# Positive-mode lipids in latex of Hevea spruceana

Latex was tapped from seven-year-old Hevea spruceana trees in a Hevea species collection in Indonesia. This relative of the commercial rubber tree makes latex that is not used commercially. Lipids were extracted with chloroform and methanol and measured by reversed-phase LC-MS/MS in positive ion mode, which mainly captures neutral lipids, steryl glycosides, ceramides and galactolipids.

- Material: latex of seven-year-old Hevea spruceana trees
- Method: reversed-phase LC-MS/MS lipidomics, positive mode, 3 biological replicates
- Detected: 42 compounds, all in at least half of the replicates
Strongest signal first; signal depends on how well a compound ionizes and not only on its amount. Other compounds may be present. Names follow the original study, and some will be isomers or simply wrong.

- TG 18:1_18:1_18:2
- TG 18:1_18:2_18:2
- TG 18:2_18:2_18:2
- TG 18:0_18:1_18:2
- TG 16:0_18:2_18:2
- ASG 29:1;O;Hex;FA 18:0
- ASG 29:1;O;Hex;FA 20:0
- TG 18:2_18:2_18:3
- TG 16:0_18:1_18:2
- ASG 29:1;O;Hex;FA 18:2
- TG 20:0_18:1_18:2
- ASG 29:1;O;Hex;FA 18:1
- Cer 18:0;O3/24:0;O
- ASG 29:1;O;Hex;FA 20:2
- TG 16:0_18:1_18:1
- HexCer 18:1;O3/24:0;(2OH)
- TG 18:0_18:1_18:1
- HexCer 18:2;O2/18:0;O
- TG 20:0_18:1_18:1
- DGDG 18:0_18:2
- Cer 18:1;O3/24:0;(2OH)
- DG 18:0_18:2
- Cer 18:0;O3/23:0;O
- Cer 18:0;O3/25:0;(2OH)
- HexCer 18:1;O3/25:0;(2OH)
- HexCer 18:1;O3/26:0;(2OH)
- HexCer 18:1;O3/23:0;(2OH)
- HexCer 18:2;O2/16:0;O
- DGDG 18:1_18:2
- DG 18:1_18:2
- DGDG 18:0_18:1
- HexCer 18:2;O2/24:0;O
- ASG 29:2;O;Hex;FA 18:2
- ASG 29:1;O;Hex;FA 18:3
- DG 18:0_18:1
- ASG 29:1;O;Hex;FA 20:4
- HexCer 18:2;O2/20:0;O
- Cer 18:1;O3/23:0;(2OH)
- DGDG 18:2_18:2
- ST 29:1;O
- Cer 18:1;O3/22:0;(2OH)
- DGGA 18:2_18:2

Linoleate-rich triacylglycerols lead the list, including trilinolein and a species with a linolenoyl chain. Acylated hexosyl sitosterols, hydroxylated ceramides and galactolipids make up much of the rest.